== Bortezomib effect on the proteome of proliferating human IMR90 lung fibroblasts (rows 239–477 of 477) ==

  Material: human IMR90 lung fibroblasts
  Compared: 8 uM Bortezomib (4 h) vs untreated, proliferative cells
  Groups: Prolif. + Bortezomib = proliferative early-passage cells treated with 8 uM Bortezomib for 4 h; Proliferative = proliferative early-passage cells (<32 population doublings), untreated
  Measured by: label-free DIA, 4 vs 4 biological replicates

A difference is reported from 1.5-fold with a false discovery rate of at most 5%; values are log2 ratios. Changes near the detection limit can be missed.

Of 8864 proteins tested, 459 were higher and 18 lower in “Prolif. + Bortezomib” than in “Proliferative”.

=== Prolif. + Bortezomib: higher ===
  TRUB2 Pseudouridylate synthase TRUB2, mitochondrial — +1.0, 4/4 agree, q=1e-06
  PIMREG Protein PIMREG — +1.0, 4/4 agree, q=5e-05
  FBXO31 F-box only protein 31 — +1.0, 4/4 agree, q=0.001
  HSPA1A/HSPA1B Heat shock 70 kDa protein 1A — +1.0, 4/4 agree, q=1e-05
  IFFO2 Intermediate filament family orphan 2 — +1.0, 4/4 agree, q=0.0001
  TFPT TCF3 fusion partner — +1.0, 4/4 agree, q=5e-05
  TNKS Poly [ADP-ribose] polymerase tankyrase-1 — +0.9, 4/4 agree, q=3e-07
  AMOTL1 Angiomotin-like protein 1 — +0.9, 4/4 agree, q=9e-07
  ATF6 Activating transcription factor 6 — +0.9, 4/4 agree, q=3e-06
  HMOX1 Heme oxygenase 1 — +0.9, 4/4 agree, q=2e-05
  TSPYL4 Testis-specific Y-encoded-like protein 4 — +0.9, 4/4 agree, q=2e-05
  FZR1 Fizzy-related protein homolog — +0.9, 4/4 agree, q=8e-06
  SCNM1 Sodium channel modifier 1 — +0.9, 4/4 agree, q=0.0001
  SGCB Beta-sarcoglycan — +0.9, 4/4 agree, q=2e-06
  GGNBP2 Gametogenetin-binding protein 2 — +0.9, 4/4 agree, q=2e-05
  AMOT Angiomotin — +0.9, 4/4 agree, q=0.02
  KLHL21 Kelch-like protein 21 — +0.9, 4/4 agree, q=2e-07
  BCAS4 Breast carcinoma-amplified sequence 4 — +0.9, 4/4 agree, q=0.0001
  OSR1 Protein odd-skipped-related 1 — +0.9, 4/4 agree, q=0.0003
  MYBL1 Myb-related protein A — +0.9, 4/4 agree, q=0.0002
  RND3 Rho-related GTP-binding protein RhoE — +0.9, 4/4 agree, q=2e-06
  RGS3 Regulator of G-protein signaling 3 — +0.9, 4/4 agree, q=1e-05
  CEBPD CCAAT/enhancer-binding protein delta — +0.9, 4/4 agree, q=0.005
  DNAJC18 DnaJ homolog subfamily C member 18 — +0.9, 4/4 agree, q=0.05
  MCM10 Protein MCM10 homolog — +0.9, 4/4 agree, q=2e-05
  SARAF Store-operated calcium entry-associated regulatory factor — +0.9, 4/4 agree, q=6e-05
  NSUN3 tRNA (cytosine(34)-C(5))-methyltransferase, mitochondrial — +0.9, 4/4 agree, q=0.02
  DCAF15 DDB1- and CUL4-associated factor 15 — +0.9, 4/4 agree, q=7e-05
  ZNF703 Zinc finger protein 703 — +0.9, 4/4 agree, q=1e-06
  PNPLA2 Patatin-like phospholipase domain-containing protein 2 — +0.9, 4/4 agree, q=2e-06
  RFWD3 E3 ubiquitin-protein ligase RFWD3 — +0.9, 4/4 agree, q=0.0003
  CDKN1B Cyclin-dependent kinase inhibitor 1B — +0.9, 4/4 agree, q=0.001
  GMNN Geminin — +0.9, 4/4 agree, q=8e-06
  CCNB2 G2/mitotic-specific cyclin-B2 — +0.9, 4/4 agree, q=1e-05
  PIAS3 E3 SUMO-protein ligase PIAS3 — +0.9, 4/4 agree, q=2e-06
  NRIP1 Nuclear receptor-interacting protein 1 — +0.9, 4/4 agree, q=0.0009
  PHF11 PHD finger protein 11 — +0.9, 4/4 agree, q=0.02
  AFF1 AF4/FMR2 family member 1 — +0.9, 4/4 agree, q=0.005
  ASB8 Ankyrin repeat and SOCS box protein 8 — +0.9, 4/4 agree, q=0.0002
  DEPDC1 DEP domain-containing protein 1A — +0.9, 4/4 agree, q=0.02
  ESCO2 N-acetyltransferase ESCO2 — +0.9, 4/4 agree, q=0.002
  LMO4 LIM domain transcription factor LMO4 — +0.9, 4/4 agree, q=0.003
  KDM5B Lysine-specific demethylase 5B — +0.9, 4/4 agree, q=5e-06
  FOXM1 Forkhead box protein M1 — +0.9, 4/4 agree, q=0.02
  YPEL5 Protein yippee-like 5 — +0.9, 4/4 agree, q=7e-07
  HIPK1 Homeodomain-interacting protein kinase 1 — +0.9, 4/4 agree, q=7e-05
  SETD5 Histone-lysine N-methyltransferase SETD5 — +0.9, 4/4 agree, q=0.008
  SNRNP35 U11/U12 small nuclear ribonucleoprotein 35 kDa protein — +0.9, 4/4 agree, q=0.0003
  CEP20 Centrosomal protein 20 — +0.9, 4/4 agree, q=3e-06
  AP3S2 AP-3 complex subunit sigma-2 — +0.9, 4/4 agree, q=0.0004
  SNAPC1 snRNA-activating protein complex subunit 1 — +0.9, 4/4 agree, q=9e-05
  GPATCH2L G patch domain-containing protein 2-like — +0.8, 4/4 agree, q=0.02
  KCTD20 BTB/POZ domain-containing protein KCTD20 — +0.8, 4/4 agree, q=0.0009
  BDNF Neurotrophic factor BDNF precursor form — +0.8, 4/4 agree, q=0.0001
  ATF6B Cyclic AMP-dependent transcription factor ATF-6 beta — +0.8, 4/4 agree, q=1e-05
  TNFAIP1 BTB/POZ domain-containing adapter for CUL3-mediated RhoA degradation protein 2 — +0.8, 4/4 agree, q=0.0005
  KITLG Kit ligand — +0.8, 4/4 agree, q=0.003
  CENPT Centromere protein T — +0.8, 4/4 agree, q=7e-05
  CENPE Centromere-associated protein E — +0.8, 4/4 agree, q=3e-06
  PCLAF PCNA-associated factor — +0.8, 4/4 agree, q=2e-06
  MAGEH1 Melanoma-associated antigen H1 — +0.8, 4/4 agree, q=0.0005
  PJA2 E3 ubiquitin-protein ligase Praja-2 — +0.8, 4/4 agree, q=2e-06
  CEP164 Centrosomal protein of 164 kDa — +0.8, 4/4 agree, q=0.004
  MAFF Transcription factor MafF — +0.8, 4/4 agree, q=2e-06
  ODC1 Ornithine decarboxylase — +0.8, 4/4 agree, q=8e-05
  TROAP Tastin — +0.8, 4/4 agree, q=0.01
  HSPA6 Heat shock 70 kDa protein 6 — +0.8, 4/4 agree, q=3e-05
  CENPF Centromere protein F — +0.8, 4/4 agree, q=6e-06
  BRMS1 Breast cancer metastasis-suppressor 1 — +0.8, 4/4 agree, q=6e-06
  TPX2 Targeting protein for Xklp2 — +0.8, 4/4 agree, q=2e-05
  KRT19 Keratin, type I cytoskeletal 19 — +0.8, 4/4 agree, q=7e-07
  SPIN4 Spindlin-4 — +0.8, 4/4 agree, q=0.0007
  MED10 Mediator of RNA polymerase II transcription subunit 10 — +0.8, 4/4 agree, q=0.002
  STARD4 StAR-related lipid transfer protein 4 — +0.8, 4/4 agree, q=0.001
  DONSON Protein downstream neighbor of Son — +0.8, 4/4 agree, q=0.0005
  FOSL1 Fos-related antigen 1 — +0.8, 4/4 agree, q=2e-06
  ZWINT Outer kinetochore KNL1 complex subunit ZWINT — +0.8, 4/4 agree, q=3e-05
  PNMA1 Paraneoplastic antigen Ma1 — +0.8, 4/4 agree, q=1e-06
  KLF4 Krueppel-like factor 4 — +0.8, 4/4 agree, q=0.01
  TMBIM6 Bax inhibitor 1 — +0.8, 4/4 agree, q=9e-07
  ABHD4 (Lyso)-N-acylphosphatidylethanolamine lipase — +0.8, 4/4 agree, q=4e-05
  ECT2 Protein ECT2 — +0.8, 4/4 agree, q=3e-05
  HSPA1L Heat shock 70 kDa protein 1-like — +0.8, 4/4 agree, q=0.0001
  CEP72 Centrosomal protein of 72 kDa — +0.8, 4/4 agree, q=0.03
  TAMALIN Protein TAMALIN — +0.8, 4/4 agree, q=0.004
  ZNHIT3 Zinc finger HIT domain-containing protein 3 — +0.8, 4/4 agree, q=0.0002
  LDB2 LIM domain-binding protein 2 — +0.8, 4/4 agree, q=0.0006
  BTRC F-box/WD repeat-containing protein 1A — +0.8, 4/4 agree, q=0.0005
  ZNF430 Zinc finger protein 430 — +0.8, 4/4 agree, q=0.0005
  DNAJB9 DnaJ homolog subfamily B member 9 — +0.8, 4/4 agree, q=0.02
  BUB1 Mitotic checkpoint serine/threonine-protein kinase BUB1 — +0.8, 4/4 agree, q=9e-06
  TBX3 T-box transcription factor TBX3 — +0.8, 4/4 agree, q=5e-06
  CEP57 Centrosomal protein of 57 kDa — +0.8, 4/4 agree, q=0.0008
  KLF13 Krueppel-like factor 13 — +0.8, 4/4 agree, q=0.0008
  ITPRIP Inositol 1,4,5-trisphosphate receptor-interacting protein — +0.8, 4/4 agree, q=4e-06
  MAP9 Microtubule-associated protein 9 — +0.8, 4/4 agree, q=0.03
  MMP24OS Protein MMP24OS — +0.8, 4/4 agree, q=0.03
  KLHL18 Kelch-like protein 18 — +0.8, 4/4 agree, q=0.0009
  SH3BP5 SH3 domain-binding protein 5 — +0.8, 4/4 agree, q=0.003
  STC1 Stanniocalcin-1 — +0.8, 4/4 agree, q=0.0005
  KIF18A Kinesin-like protein KIF18A — +0.8, 4/4 agree, q=0.0002
  BCOR BCL-6 corepressor — +0.7, 4/4 agree, q=0.003
  SESN2 Sestrin-2 — +0.7, 4/4 agree, q=4e-06
  PCNX4 Pecanex-like protein 4 — +0.7, 4/4 agree, q=0.03
  FANCL E3 ubiquitin-protein ligase FANCL — +0.7, 4/4 agree, q=0.01
  CYBA Cytochrome b-245 light chain — +0.7, 4/4 agree, q=2e-05
  TCEAL4 Transcription elongation factor A protein-like 4 — +0.7, 4/4 agree, q=3e-05
  CENPQ Centromere protein Q — +0.7, 4/4 agree, q=0.02
  TGIF1 Homeobox protein TGIF1 — +0.7, 4/4 agree, q=0.0003
  CKAP2 Cytoskeleton-associated protein 2 — +0.7, 4/4 agree, q=5e-06
  ZNF561 Zinc finger protein 561 — +0.7, 4/4 agree, q=0.004
  RRP36 Ribosomal RNA processing protein 36 homolog — +0.7, 4/4 agree, q=6e-06
  CPED1 Cadherin-like and PC-esterase domain-containing protein 1 — +0.7, 4/4 agree, q=0.004
  CDCA7 Cell division cycle-associated protein 7 — +0.7, 4/4 agree, q=0.0003
  TMEM242 Transmembrane protein 242 — +0.7, 4/4 agree, q=0.01
  CCHCR1 Coiled-coil alpha-helical rod protein 1 — +0.7, 4/4 agree, q=0.01
  FBXO10 F-box only protein 10 — +0.7, 4/4 agree, q=0.02
  MACIR Macrophage immunometabolism regulator — +0.7, 4/4 agree, q=0.006
  NTHL1 Endonuclease III-like protein 1 — +0.7, 4/4 agree, q=0.0006
  MZT2B Mitotic-spindle organizing protein 2B — +0.7, 4/4 agree, q=1e-06
  ZC3H3 Zinc finger CCCH domain-containing protein 3 — +0.7, 4/4 agree, q=0.0008
  CHN1 N-chimaerin — +0.7, 4/4 agree, q=1e-05
  JUN Transcription factor Jun — +0.7, 4/4 agree, q=0.0002
  GBP3 Guanylate-binding protein 3 — +0.7, 4/4 agree, q=0.03
  IFT43 Intraflagellar transport protein 43 homolog — +0.7, 4/4 agree, q=0.008
  CLSPN Claspin — +0.7, 4/4 agree, q=5e-05
  UBE2S Ubiquitin-conjugating enzyme E2 S — +0.7, 4/4 agree, q=1e-06
  TMEM94 Transmembrane protein 94 — +0.7, 2/2 agree, q=0.005
  ELK3 ETS domain-containing protein Elk-3 — +0.7, 4/4 agree, q=0.001
  CCNE2 G1/S-specific cyclin-E2 — +0.7, 4/4 agree, q=0.0004
  EURL Protein EURL homolog — +0.7, 4/4 agree, q=0.03
  RNF216 E3 ubiquitin-protein ligase RNF216 — +0.7, 4/4 agree, q=0.0002
  SBNO2 Protein strawberry notch homolog 2 — +0.7, 4/4 agree, q=0.007
  TDG G/T mismatch-specific thymine DNA glycosylase — +0.7, 4/4 agree, q=0.003
  HOXB6 Homeobox protein Hox-B6 — +0.7, 4/4 agree, q=0.005
  CEP15 Centrosomal protein 15 — +0.7, 4/4 agree, q=0.01
  BIRC5 Baculoviral IAP repeat-containing protein 5 — +0.7, 4/4 agree, q=4e-05
  PRDM8 PR domain zinc finger protein 8 — +0.7, 4/4 agree, q=2e-05
  TAF9 Transcription initiation factor TFIID subunit 9 — +0.7, 4/4 agree, q=1e-06
  PMF1 Polyamine-modulated factor 1 — +0.7, 4/4 agree, q=3e-05
  ARHGAP11A Rho GTPase-activating protein 11A — +0.7, 4/4 agree, q=0.001
  SELENOS Selenoprotein S — +0.7, 4/4 agree, q=6e-06
  MARCHF6 E3 ubiquitin-protein ligase MARCHF6 — +0.7, 4/4 agree, q=4e-06
  CC2D2A Coiled-coil and C2 domain-containing protein 2A — +0.7, 4/4 agree, q=0.002
  MBIP MAP3K12-binding inhibitory protein 1 — +0.7, 4/4 agree, q=0.0003
  SAMD11 Sterile alpha motif domain containing 11 — +0.7, 4/4 agree, q=0.002
  KLHL17 Kelch-like protein 17 — +0.7, 4/4 agree, q=0.04
  CASP8AP2 CASP8-associated protein 2 — +0.7, 4/4 agree, q=0.007
  DTL Denticleless protein homolog — +0.7, 4/4 agree, q=8e-05
  DUSP14 Dual specificity protein phosphatase 14 — +0.7, 4/4 agree, q=0.0002
  TADA2A Transcriptional adapter 2-alpha — +0.7, 4/4 agree, q=0.02
  SUPT20H Transcription factor SPT20 homolog — +0.7, 4/4 agree, q=0.0004
  TENT5A Terminal nucleotidyltransferase 5A — +0.7, 4/4 agree, q=0.006
  RBIS Ribosomal biogenesis factor — +0.7, 4/4 agree, q=1e-05
  WHR1 Winged helix repair factor 1 — +0.7, 4/4 agree, q=0.003
  ZNF777 Zinc finger protein 777 — +0.7, 4/4 agree, q=6e-05
  ZMYND19 Zinc finger MYND domain-containing protein 19 — +0.7, 4/4 agree, q=0.0008
  CLIP4 CAP-Gly domain-containing linker protein 4 — +0.7, 4/4 agree, q=0.001
  FEM1C Protein fem-1 homolog C — +0.7, 4/4 agree, q=1e-05
  ARID5B AT-rich interactive domain-containing protein 5B — +0.7, 4/4 agree, q=1e-06
  SLBP Histone RNA hairpin-binding protein — +0.7, 4/4 agree, q=0.0002
  ZMAT3 Zinc finger matrin-type protein 3 — +0.7, 4/4 agree, q=0.02
  SKI Ski oncogene — +0.7, 4/4 agree, q=3e-05
  ZNF496 Zinc finger protein 496 — +0.7, 4/4 agree, q=0.02
  CTNNAL1 Alpha-catulin — +0.7, 4/4 agree, q=5e-07
  STIL SCL-interrupting locus protein — +0.7, 4/4 agree, q=0.002
  GEM GTP-binding protein GEM — +0.7, 4/4 agree, q=0.0001
  KIF20A Kinesin-like protein KIF20A — +0.7, 4/4 agree, q=2e-05
  RNF168 E3 ubiquitin-protein ligase RNF168 — +0.7, 4/4 agree, q=0.0004
  ASXL2 Putative Polycomb group protein ASXL2 — +0.7, 4/4 agree, q=0.001
  SREBF2 Sterol regulatory element-binding protein 2 — +0.7, 4/4 agree, q=0.0002
  SDE2 Splicing regulator SDE2 — +0.7, 4/4 agree, q=0.0002
  SPRYD3 SPRY domain-containing protein 3 — +0.7, 4/4 agree, q=0.0004
  MSL3 MSL complex subunit 3 — +0.7, 4/4 agree, q=0.0009
  ZNF503 Zinc finger protein 503 — +0.7, 4/4 agree, q=8e-05
  MLF2 Myeloid leukemia factor 2 — +0.7, 4/4 agree, q=1e-05
  HJURP Holliday junction recognition protein — +0.6, 4/4 agree, q=0.0006
  PRMT2 Protein arginine N-methyltransferase 2 — +0.6, 4/4 agree, q=0.007
  ASH1L Histone-lysine N-methyltransferase ASH1L — +0.6, 4/4 agree, q=0.0003
  STK17A Serine/threonine-protein kinase 17A — +0.6, 4/4 agree, q=0.0002
  WEE1 Wee1-like protein kinase — +0.6, 4/4 agree, q=0.0009
  KIF22 Kinesin-like protein KIF22 — +0.6, 4/4 agree, q=8e-06
  AURKA Aurora kinase A — +0.6, 4/4 agree, q=2e-05
  ZNF697 Zinc finger protein 697 — +0.6, 4/4 agree, q=0.05
  TERF1 Telomeric repeat-binding factor 1 — +0.6, 4/4 agree, q=0.001
  EXO1 Exonuclease 1 — +0.6, 4/4 agree, q=0.02
  FANCE Fanconi anemia group E protein — +0.6, 4/4 agree, q=0.04
  DAPK3 Death-associated protein kinase 3 — +0.6, 4/4 agree, q=6e-06
  ZNF460 Zinc finger protein 460 — +0.6, 4/4 agree, q=0.001
  SMAD9 Mothers against decapentaplegic homolog 9 — +0.6, 4/4 agree, q=0.009
  RNF115 E3 ubiquitin-protein ligase RNF115 — +0.6, 4/4 agree, q=0.0008
  PRC1 Protein regulator of cytokinesis 1 — +0.6, 4/4 agree, q=8e-05
  USP22 Ubiquitin carboxyl-terminal hydrolase 22 — +0.6, 4/4 agree, q=3e-05
  MIS18BP1 Mis18-binding protein 1 — +0.6, 4/4 agree, q=0.03
  CXXC5 CXXC-type zinc finger protein 5 — +0.6, 4/4 agree, q=0.04
  ZKSCAN1 Zinc finger protein with KRAB and SCAN domains 1 — +0.6, 4/4 agree, q=2e-05
  CCNQ Cyclin-Q — +0.6, 4/4 agree, q=0.002
  DDA1 DET1- and DDB1-associated protein 1 — +0.6, 4/4 agree, q=0.0006
  CCDC82 Coiled-coil domain-containing protein 82 — +0.6, 4/4 agree, q=0.002
  REST RE1-silencing transcription factor — +0.6, 4/4 agree, q=0.004
  MLPH Melanophilin — +0.6, 4/4 agree, q=0.0001
  POLR3D DNA-directed RNA polymerase III subunit RPC4 — +0.6, 4/4 agree, q=2e-05
  BCORL1 BCL-6 corepressor-like protein 1 — +0.6, 4/4 agree, q=0.04
  ASPM Abnormal spindle-like microcephaly-associated protein — +0.6, 4/4 agree, q=8e-05
  FOSL2 Fos-related antigen 2 — +0.6, 4/4 agree, q=2e-06
  RUSC2 AP-4 complex accessory subunit RUSC2 — +0.6, 4/4 agree, q=4e-05
  SLC35F5 Solute carrier family 35 member F5 — +0.6, 4/4 agree, q=0.002
  KIF20B Kinesin-like protein KIF20B — +0.6, 4/4 agree, q=0.0002
  SPA17 Sperm surface protein Sp17 — +0.6, 4/4 agree, q=0.005
  HMGXB3 HMG domain-containing protein 3 — +0.6, 4/4 agree, q=0.005
  CTAG2 Cancer/testis antigen 2 — +0.6, 4/4 agree, q=0.006
  AFF4 AF4/FMR2 family member 4 — +0.6, 4/4 agree, q=8e-06
  FLYWCH1 FLYWCH-type zinc finger-containing protein 1 — +0.6, 4/4 agree, q=0.03
  ZFP90 Zinc finger protein 90 homolog — +0.6, 4/4 agree, q=0.003
  HMG20B SWI/SNF-related matrix-associated actin-dependent regulator of chromatin subfamily E member 1-related — +0.6, 4/4 agree, q=0.0002
  SPOP Speckle-type POZ protein — +0.6, 4/4 agree, q=0.003
  C14orf119 Uncharacterized protein C14orf119 — +0.6, 4/4 agree, q=6e-05
  SALL2 Sal-like protein 2 — +0.6, 4/4 agree, q=0.03
  ZMYM6 Zinc finger MYM-type protein 6 — +0.6, 4/4 agree, q=0.02
  KIAA0586 Protein TALPID3 — +0.6, 4/4 agree, q=0.003
  TMEM39A Transmembrane protein 39A — +0.6, 4/4 agree, q=0.009
  MED31 Mediator of RNA polymerase II transcription subunit 31 — +0.6, 4/4 agree, q=2e-05
  FBXO11 F-box only protein 11 — +0.6, 4/4 agree, q=0.0002
  UXT Protein UXT — +0.6, 4/4 agree, q=2e-05
  RIT1 GTP-binding protein Rit1 — +0.6, 4/4 agree, q=0.01
  ARL4C ADP-ribosylation factor-like protein 4C — +0.6, 4/4 agree, q=0.005
  BTBD10 BTB/POZ domain-containing protein 10 — +0.6, 4/4 agree, q=0.0002
  CCDC14 Coiled-coil domain-containing protein 14 — +0.6, 4/4 agree, q=0.001
  PHLDA2 Pleckstrin homology-like domain family A member 2 — +0.6, 4/4 agree, q=8e-06
  JRKL Jerky protein homolog-like — +0.6, 4/4 agree, q=0.0009
  FAM117B Protein FAM117B — +0.6, 4/4 agree, q=0.04
  GPANK1 G patch domain and ankyrin repeat-containing protein 1 — +0.6, 4/4 agree, q=0.002
  ZNF581 Zinc finger protein 581 — +0.6, 4/4 agree, q=0.01
  PDZD11 PDZ domain-containing protein 11 — +0.6, 4/4 agree, q=1e-05
  KCTD10 BTB/POZ domain-containing adapter for CUL3-mediated RhoA degradation protein 3 — +0.6, 4/4 agree, q=4e-06
  ZNF275 Zinc finger protein 275 — +0.6, 4/4 agree, q=0.008
  GAS2L3 GAS2-like protein 3 — +0.6, 4/4 agree, q=0.0008
  CETN3 Centrin-3 — +0.6, 4/4 agree, q=0.04
  CCDC85B Coiled-coil domain-containing protein 85B — +0.6, 4/4 agree, q=8e-05